## MAK16, Protein MAK16 homolog, Homo sapiens [Q9BXY0] (entries 1 to 294 of 589)

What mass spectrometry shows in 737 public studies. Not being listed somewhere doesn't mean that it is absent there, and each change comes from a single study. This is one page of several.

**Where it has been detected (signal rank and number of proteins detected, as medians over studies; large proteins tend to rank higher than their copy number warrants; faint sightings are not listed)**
• RCC4 cells — #610 of 6300 (1 study)
• EGI-1 cells — #890 of 5800 (1 study)
• 1411H cells — #600 of 2100 (1 study)
• Flp-In T-REx 293 cells — #1200 of 8300 (1 study)
• SK-N-BE(2)-C cells — #980 of 4700 (1 study)
• HMC3 cells — #1400 of 8100 (2 studies, 1200 to 1600)
• QBI-293 cells — #1400 of 7000 (1 study)
• Flp-In 293 cells — #1500 of 7700 (1 study)
• trophectoderm-like cells — #1700 of 8600 (1 study)
• OV231 cells — #1600 of 7200 (1 study)
• BE(2)-C cells — #1500 of 5400 (2 studies, 1300 to 1600)
• Calu-3 cells — #1700 of 7400 (2 studies, 1200 to 2200)
• RD cells — #1800 of 7700 (2 studies, 1700 to 1800)
• LUHMES cells — #1400 of 4700 (2 studies, 1100 to 1700)
• LS180 cells — #2100 of 11000 (1 study)
• HT-29 cells — #1800 of 7500 (5 studies, 1700 to 3700)
• LP-1 cells — #1900 of 8100 (1 study)
• A1847 cells — #1400 of 4400 (1 study)
• imBMEP-A cells — #1300 of 3500 (1 study)
• SK-MEL-147 cells — #1900 of 8000 (1 study)
• T-ALL cells — #1500 of 4800 (2 studies, 320 to 2600)
• SK-N-SH cells — #1200 of 3300 (1 study)
• KM12 cells — #1800 of 6700 (1 study)
• hematopoietic stem cells — #1300 of 3500 (1 study)
• KBM-7 cells — #1900 of 7500 (1 study)
• KYSE-270 cells — #2000 of 8300 (1 study)
• SUM159PT cells — #1600 of 5500 (5 studies, 890 to 4300)
• PEO1 cells — #1700 of 6300 (1 study)
• endothelial colony forming cells — #2000 of 8300 (1 study)
• AMO-1 cells — #1400 of 3900 (2 studies, 940 to 1800)
• stem cell-derived cerebral organoids — #1700 of 5600 (1 study)
• iPSC-derived endothelial cells — #1800 of 6700 (1 study)
• SW620 cells — #1800 of 6500 (5 studies, 1300 to 3900)
• breast cell lines — #1100 of 2300 (1 study)
• colon cancer cells — #1800 of 6100 (1 study)
• HT-1080 cells — #1600 of 5000 (5 studies, 1400 to 2300)
• NBL-S cells — #1400 of 3900 (1 study)
• NALM-6 cells — #2100 of 8100 (1 study)
• SK-N-SH cells (Homo sapiens with West Nile virus) — #1300 of 3200 (1 study)
• SK-MEL-239 cells — #1600 of 4700 (1 study)
• 293T cells — #2000 of 7600 (1 study)
• pluripotent stem cells — #1800 of 5600 (1 study)
• HEK293 Flp-In cells — #2200 of 8400 (1 study)
• RD cells (Homo sapiens with Enterovirus A71) — #1200 of 2600 (1 study)
• H9 embryonic stem cells — #1600 of 4600 (1 study)
• prostate cancer cells — #2000 of 7100 (3 studies, 760 to 2100)
• kidney organoids — #1500 of 4200 (1 study)
• naive pluripotent stem cells — #1600 of 4300 (1 study)
• MelJuSo cells — #1700 of 5000 (2 studies)
• OMM2.5 cells — #1400 of 3400 (1 study)
• 293T cells (Homo sapiens with Severe acute respiratory syndrome coronavirus 2) — #2100 of 7600 (1 study)
• MOLM-13 cells — #2100 of 7600 (2 studies, 1700 to 2500)
• OPM-2 cells — #2200 of 8100 (1 study)
• T-REx-293 cells — #2000 of 7100 (2 studies, 1900 to 2200)
• SK-N-BE(2) cells — #1800 of 5600 (1 study)
• Jurkat cells — #1900 of 6200 (15 studies, middle half 1700 to 2300)
• embryonic stem cells — #2200 of 8100 (4 studies, 1300 to 2800)
• 143B cells — #1600 of 4500 (1 study)
• HAP1 cells — #2100 of 7000 (12 studies, middle half 1800 to 2400)
• MCF10A cells — #2100 of 7200 (5 studies, 1800 to 2700)
• OVCAR-3 cells — #2300 of 8700 (2 studies, 2000 to 2600)
• SH-SY5Y cells — #2100 of 7500 (13 studies, middle half 1800 to 2500)
• Huh7 cells — #2100 of 7300 (10 studies, middle half 1600 to 3000)
• TIG-3 cells — #2100 of 6700 (1 study)
• U251 cells — #1900 of 5700 (2 studies, 1600 to 2300)
• K562 cells — #2000 of 6200 (19 studies, middle half 1400 to 2300)
• A375 cells — #2000 of 6000 (12 studies, middle half 1600 to 2800)
• SK-MEL-2 cells — #2000 of 6600 (1 study)
• HUVEC-CS cells — #2000 of 5900 (1 study)
• SK-N-SH cells (Homo sapiens with Japanese encephalitis virus) — #1400 of 3200 (1 study)
• SU.86.86 cells — #2300 of 7900 (1 study)
• pancreatic cancer cells — #2000 of 5900 (2 studies)
• DLD-1 cells — #1700 of 4200 (8 studies, middle half 1500 to 1900)
• induced pluripotent stem cells — #2200 of 7300 (15 studies, middle half 1700 to 2500)
• RH36 cells — #1700 of 4300 (1 study)
• ChiPS4 cells — #1600 of 3900 (1 study)
• A431 cells — #2300 of 8000 (2 studies, 1700 to 2900)
• SK-N-BE(2) cells (Homo sapiens with Human alphaherpesvirus 3) — #2000 of 5600 (1 study)
• BLM cells — #2300 of 7700 (1 study)
• RKO cells — #2000 of 5900 (7 studies, 1500 to 3800)
• NCI-H23 cells — #2100 of 6100 (2 studies, 2000 to 2200)
• SCaBER cells — #2000 of 5400 (1 study)
• RC-K8 cells — #2400 of 7800 (1 study)
• OCI-AML3 cells — #1800 of 4300 (3 studies, 1800 to 3400)
• MM.1S cells — #2000 of 5600 (8 studies, middle half 1800 to 2800)
• HD-MB03 cells — #1800 of 4300 (2 studies, 1300 to 2300)
• endothelial cells — #1800 of 4300 (1 study)
• A549 cells (Homo sapiens with Severe acute respiratory syndrome coronavirus 2) — #2100 of 6000 (2 studies, 1500 to 2800)
• Calu-3 cells (Homo sapiens with Severe acute respiratory syndrome coronavirus 2) — #2400 of 7400 (4 studies, 1500 to 3100)
• MEG-01 cells — #2400 of 7300 (2 studies, 1400 to 3300)
• HEK293 cells — #2300 of 6800 (34 studies, middle half 1700 to 3200)
• IMR-90 cells — #2400 of 7500 (1 study)
• MO3.13 cells — #1100 of 1700 (2 studies)
• myospheres — #1400 of 2500 (1 study)
• CHLA-266 cells — #1500 of 2700 (1 study)
• SW480 cells — #2500 of 7900 (5 studies, 1400 to 3700)
• H460 cells — #1900 of 4800 (2 studies, 1500 to 2400)
• UM-UC-3 cells — #1800 of 4100 (2 studies)
• LS174T cells — #1900 of 4700 (2 studies, 1600 to 2200)
• A2780 cells — #2400 of 7300 (3 studies, 2200 to 2800)
• KMS-34 cells — #1900 of 4700 (1 study)
• VM-Cub-1 cells — #1400 of 2400 (1 study)
• CD4+ T cells — #2500 of 7700 (2 studies, 1300 to 3700)
• HCT116 cells — #2100 of 5400 (31 studies, middle half 1800 to 2500)
• A549 cells (Homo sapiens with Human adenovirus C serotype 5) — #2100 of 5600 (1 study)
• MIA PaCa-2 cells — #2200 of 6100 (9 studies, middle half 1800 to 2400)
• skeletal muscle myotubes — #1700 of 3400 (2 studies)
• NLF cells — #1700 of 3600 (1 study)
• NCI-H1568 cells — #2400 of 7200 (1 study)
• SW48 cells — #1700 of 3400 (1 study)
• giant cell tumor of bone cells — #2400 of 7000 (1 study)
• OCI-AML2 cells — #2100 of 5200 (2 studies, 1300 to 2900)
• N/TERT-1 keratinocytes — #2400 of 6900 (1 study)
• U1 cells (Homo sapiens with Human immunodeficiency virus 1) — #2400 of 6400 (1 study)
• LNCaP cells — #2300 of 6000 (7 studies, 1500 to 2700)
• mobilized peripheral blood CD34+ cells — #2700 of 8300 (1 study)
• Caco-2 cells — #2400 of 6800 (3 studies, 2300 to 4100)
• HepG2 cells — #2400 of 6700 (17 studies, middle half 2100 to 2700)
• HL-60 cells — #2200 of 5700 (3 studies, 1600 to 2900)
• MD55A3 cells — #2600 of 7700 (1 study)
• THP-1 cells — #2300 of 5900 (13 studies, middle half 1800 to 2400)
• AsPC-1 cells — #2400 of 6700 (1 study)
• hESC-derived organoids — #2500 of 7200 (1 study)
• GP2d cells — #2400 of 6200 (1 study)
• coronary artery smooth muscle cells — #1900 of 4000 (1 study)
• MV4-11 cells — #2400 of 6300 (6 studies, 1700 to 4600)
• A673 cells — #2300 of 5900 (2 studies, 2200 to 2500)
• iPS cells — #1900 of 3800 (4 studies, 1500 to 2000)
• U2OS cells — #2200 of 5200 (14 studies, middle half 1900 to 2700)
• HBEC3-KT cells — #2100 of 4600 (1 study)
• THP-1 cells (Homo sapiens with Semliki Forest virus) — #2100 of 4900 (1 study)
• WM-266-4 cells — #1500 of 2500 (1 study)
• brain endothelial cells — #2800 of 8500 (1 study)
• LS1034 cells — #2700 of 7900 (1 study)
• MEL202 R625G-DEG cells — #2700 of 7900 (1 study)
• leukemic stem/progenitor cells — #2700 of 7800 (1 study)
• CuFi-5 cells — #1900 of 3700 (1 study)
• kidney endothelial cells — #2800 of 8500 (1 study)
• 1321N1 cells — #3200 of 11000 (1 study)
• acute myeloid leukemia cells — #2000 of 4300 (1 study)
• iPSC-derived cardiomyocytes — #2500 of 6200 (5 studies, 2300 to 4300)
• HSC-6 cells — #1800 of 3200 (1 study)
• SK-HEP-1 cells — #1900 of 3600 (1 study)
• Ramos cells — #2100 of 4500 (3 studies, 2000 to 2400)
• T cells — #2000 of 3900 (2 studies, 1600 to 2300)
• NCI-H1975 cells — #2800 of 7900 (1 study)
• Huh7 cells (Homo sapiens with Severe acute respiratory syndrome coronavirus 2) — #2400 of 5900 (2 studies, 2000 to 2900)
• Caco-2 cells (Homo sapiens with Severe acute respiratory syndrome coronavirus 2) — #2200 of 4900 (3 studies, 1400 to 2300)
• OVCAR-8 cells — #2500 of 6300 (2 studies, 2100 to 2900)
• iPSC-derived cardiac cells — #2600 of 6800 (1 study)
• patient-derived tumoroids — #2600 of 6600 (1 study)
• fibroblasts — #2700 of 7300 (3 studies, 2400 to 3300)
• NT2-D1 cells — #2200 of 4800 (1 study)
• H1944 cells — #1700 of 2700 (1 study)
• peripheral blood leukemia cells — #2400 of 5600 (3 studies, 2400 to 2700)
• 22Rv1 cells — #2300 of 5200 (7 studies, 1800 to 3100)
• A375R cells — #2400 of 5600 (1 study)
• C3A cells — #1900 of 3400 (1 study)
• BT12 cells — #1600 of 2400 (1 study)
• coronary artery endothelial cells — #2200 of 4800 (2 studies, 1900 to 2500)
• C-28/I2 cells — #2000 of 3800 (1 study)
• amniotic fluid cells — #1700 of 2700 (1 study)
• HMy2.C1R cells — #2900 of 7700 (1 study)
• A549-hACE2 cells (Homo sapiens with Severe acute respiratory syndrome coronavirus 2) — #2700 of 6700 (1 study)
• HPNE cells — #2300 of 4900 (1 study)
• A549-hACE2 cells — #2700 of 6700 (1 study)
• skin tumor — #2700 of 6500 (1 study)
• JHOC-5 cells — #2700 of 6900 (2 studies, 2400 to 3100)
• OCI-AML5 cells — #2500 of 5900 (1 study)
• SIG-M5 cells — #2500 of 5800 (1 study)
• Patu-T cells — #1700 of 2800 (1 study)
• DU145 cells — #2600 of 6200 (2 studies)
• THP-1 macrophages — #2500 of 5500 (5 studies, 2300 to 3100)
• HEL cells — #2500 of 5500 (1 study)
• aortic endothelial cells — #3100 of 8600 (1 study)
• cholangiocytes — #2900 of 7500 (1 study)
• PLB-985 cells — #2600 of 5900 (1 study)
• H441 cells — #2900 of 7600 (3 studies, 1700 to 3300)
• umbilical vein endothelial cells — #2600 of 5900 (2 studies, 1900 to 3300)
• HepAD38 cells — #2200 of 4400 (1 study)
• olfactory neuroepithelial cells — #1800 of 2900 (1 study)
• A549 cells — #2700 of 6300 (24 studies, middle half 2000 to 3100)
• MDA-MB-468 cells — #2800 of 6700 (3 studies, 2600 to 3300)
• cerebral organoids — #2500 of 5400 (5 studies, 1500 to 3900)
• HaCaT cells — #2900 of 7100 (4 studies, 2200 to 4300)
• 2102Ep cells — #1900 of 3200 (1 study)
• A549 cells (Homo sapiens with Simian adenovirus Y25 with Severe acute respiratory syndrome coronavirus 2) — #2700 of 6400 (1 study)
• lung endothelial cells — #3100 of 8500 (1 study)
• T2 cells — #2300 of 4700 (1 study)
• iPSC-derived cardiomyocyte differentiation culture — #2200 of 4400 (1 study)
• skin fibroblasts — #2400 of 4900 (4 studies, 870 to 2800)
• HEK293T cells — #2700 of 6100 (28 studies, middle half 2200 to 3100)
• cultured cancer cells — #3100 of 8300 (1 study)
• WM239A cells — #2900 of 7200 (1 study)
• SNU-C5 cells (Homo sapiens with Escherichia coli) — #3300 of 9100 (1 study)
• EA.hy926 cells — #3000 of 7900 (2 studies, 2900 to 3200)
• dermal fibroblasts — #2700 of 6200 (4 studies, 2500 to 3800)
• iPSC-derived midbrain progenitor cells — #2800 of 6700 (1 study)
• AML cells — #2600 of 5800 (4 studies, 1900 to 3300)
• AML blasts — #2400 of 5000 (1 study)
• HPB-ALL cells — #2000 of 3200 (1 study)
• HUVEC — #2800 of 6500 (5 studies, 2200 to 2900)
• CD8+ CAR-T cells — #2800 of 6400 (1 study)
• monocyte-derived macrophages — #2700 of 6300 (2 studies, 1500 to 4000)
• HaCaT cells (Homo sapiens with Human alphaherpesvirus 1) — #2600 of 5800 (1 study)
• BEAS-2B cells — #2500 of 5100 (2 studies, 1500 to 3500)
• fibroblasts (Homo sapiens with Human betaherpesvirus 5) — #2900 of 6900 (1 study)
• OV81.2 cells — #2900 of 7200 (1 study)
• SK-N-SH cells (Homo sapiens with Severe acute respiratory syndrome coronavirus 2) — #2400 of 4600 (1 study)
• HSMM-C3 cells — #2200 of 4100 (1 study)
• gastric cancer cell lines — #3000 of 7500 (1 study)
• H1299 cells — #2700 of 5900 (2 studies)
• tumor pericytes — #2600 of 5600 (1 study)
• NCI-H2030 cells — #2600 of 5600 (2 studies, 2500 to 2700)
• SCC13 cells — #2300 of 4400 (1 study)
• MCF7 and T47D cells — #3000 of 7400 (1 study)
• MOLT-16 cells — #2000 of 3400 (1 study)
• SUP-T1 cells — #2000 of 3100 (1 study)
• SNU-C5 cells — #3200 of 8000 (1 study)
• ME-1 cells — #2700 of 5800 (1 study)
• cardiac organoids — #2500 of 5100 (2 studies, 680 to 4400)
• DAOY cells — #3000 of 7000 (1 study)
• iPSC-derived podocytes — #2100 of 3400 (1 study)
• urothelial tumoroids — #2200 of 3800 (1 study)
• LPS141 cells — #2900 of 6600 (1 study)
• JSQ-3 cells — #2000 of 3300 (1 study)
• cancer cell lines — #3000 of 6900 (2 studies, 2000 to 4000)
• SF188 cells — #1900 of 2800 (1 study)
• VL-17A cells — #2800 of 6100 (1 study)
• SK-MEL-28 cells — #3700 of 11000 (1 study)
• cervical squamous cell carcinoma cells — #2900 of 6300 (1 study)
• lung adenocarcinoma cells — #3000 of 7100 (2 studies, 880 to 5200)
• A549 cells (Homo sapiens with Influenza A virus) — #3000 of 7100 (4 studies, 2500 to 4000)
• MCF7 cells — #2900 of 6400 (17 studies, middle half 2400 to 3400)
• PEER cells — #2100 of 3400 (1 study)
• COR-L24 cells — #3300 of 8500 (1 study)
• HEL92.1.7 cells — #2800 of 5800 (1 study)
• AGS cells — #2600 of 5300 (3 studies, 2400 to 3000)
• NCI-H1650 cells — #2100 of 3300 (1 study)
• P12-ICHIKAWA cells — #2100 of 3300 (1 study)
• BJ-5ta cells — #2900 of 6400 (1 study)
• differentiated neural progenitor cells — #2800 of 5900 (1 study)
• JeKo-1 cells — #2700 of 5500 (1 study)
• LM2 cells — #3200 of 7400 (1 study)
• cancer-associated fibroblasts — #3000 of 6700 (2 studies, 2000 to 4100)
• Hs 578T cells — #2800 of 5600 (2 studies, 2100 to 3500)
• proximal tubular epithelial cells — #3000 of 6400 (1 study)
• KCNR cells — #3500 of 8700 (1 study)
• peripheral blood AML blasts — #2800 of 5500 (1 study)
• RS4;11 cells — #2800 of 5800 (1 study)
• HMEC-1 cells — #2200 of 3300 (1 study)
• U937 cells — #2900 of 5800 (5 studies, 2200 to 3400)
• MDA-MB-231 cells — #2700 of 5100 (19 studies, middle half 2100 to 3500)
• osteosarcoma cells — #3200 of 7100 (1 study)
• iPSC-derived neurons — #3100 of 6800 (6 studies, 1400 to 4200)
• RPMI-8226 cells — #2900 of 6200 (2 studies, 2500 to 3400)
• KG-1 cells — #2900 of 6000 (1 study)
• CCRF-CEM cells — #2300 of 3600 (1 study)
• induced neurons — #3300 of 7600 (3 studies, 3200 to 4100)
• cardiac endothelial cells — #3500 of 8400 (1 study)
• DKFZ-BT40 cells — #2800 of 5600 (1 study)
• breast tumor — #2600 of 4600 (1 study)
• MOLT-4 cells — #3000 of 6100 (1 study)
• liver endothelial cells — #3500 of 8400 (1 study)
• liver sinusoidal endothelial cells — #3200 of 6800 (1 study)
• bone marrow mesenchymal stem cells — #3200 of 7100 (1 study)
• Kasumi-1 cells — #2800 of 5200 (2 studies, 2500 to 3000)
• urothelial tumor cells — #2300 of 3700 (1 study)
• Caki-1 cells — #2200 of 3400 (1 study)
• OMM2.3 cells — #2200 of 3300 (1 study)
• mesenchymal stem cells — #3100 of 6300 (3 studies, 1900 to 3100)
• D283 Med cells — #3800 of 9600 (1 study)
• A431/CCKBR cells — #2300 of 3500 (1 study)
• NB4 cells — #2700 of 4900 (2 studies, 2200 to 3300)
• T24 cells — #3400 of 7700 (2 studies, 3000 to 3900)
• ALL-SIL cells — #2200 of 3300 (1 study)
• Merkel cell carcinoma xenograft tumor (Homo sapiens with Mus musculus) — #4100 of 11000 (1 study)
• teratoma — #2300 of 3400 (1 study)
• UT-7 cells — #3000 of 5900 (1 study)
• microglia — #3300 of 7200 (1 study)
• neuroblastoma cells — #2400 of 3800 (1 study)
• hTERT RPE-1 cells — #3300 of 7100 (3 studies, 2100 to 4100)
• SKM-1 cells — #3100 of 6000 (1 study)
• T47D cells — #3000 of 5900 (3 studies, 2700 to 3400)
• EBC-1 cells — #3300 of 7100 (1 study)
• KG-1a cells — #3100 of 6000 (1 study)
• BT-474 cells — #3400 of 7300 (2 studies, 3300 to 3500)
• trophoblast stem cells — #2900 of 5200 (2 studies, 2600 to 3100)
• CD34+ hematopoietic stem/progenitor cells — #3300 of 7000 (1 study)
• BT-549 cells — #3300 of 7000 (3 studies, 2600 to 3400)
• granulosa cells — #3000 of 5700 (1 study)
• NB1 cells — #3600 of 8300 (2 studies, 3400 to 3900)
• U-87 MG cells — #3500 of 7900 (2 studies, 3100 to 4000)
• iPSC-derived macrophages — #3800 of 9100 (1 study)